**CPSF3 – Cleavage and polyadenylation specificity factor subunit 3 in Bos taurus**

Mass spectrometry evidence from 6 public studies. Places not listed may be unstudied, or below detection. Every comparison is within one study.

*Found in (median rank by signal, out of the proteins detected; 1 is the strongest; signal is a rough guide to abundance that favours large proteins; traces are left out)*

- granulosa cells; #1700 of 4100 (1 study)
- MDBK cells (Bos taurus with Caprine alphaherpesvirus 1); #1700 of 3100 (1 study)
- MDBK cells; #1800 of 3100 (1 study)
- myoblasts; #2600 of 4800 (1 study)
- testis; #3000 of 4400 (1 study)

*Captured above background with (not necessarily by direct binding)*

- immunoprecipitates from bovine testis; anti-alpha4s pull-down vs OX8 control antibody pull-down: 13× (n=4)

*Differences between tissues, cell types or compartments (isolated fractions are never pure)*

- Bos taurus decellularized extracellular matrix; endometrium vs oviduct: 1.5× higher (n=10)